XP_017283681.1 – LOW QUALITY PROTEIN: neuroblast differentiation-associated protein AHNAK-like, Kryptolebias marmoratus

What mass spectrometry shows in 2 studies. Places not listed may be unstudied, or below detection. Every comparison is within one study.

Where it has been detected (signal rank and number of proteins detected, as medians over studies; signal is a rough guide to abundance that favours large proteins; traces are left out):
gonad | rank 40 of 370 (1 study)
forebrain | rank 110 of 1200 (1 study)
liver | rank 240 of 800 (1 study)
brain | rank 440 of 810 (1 study)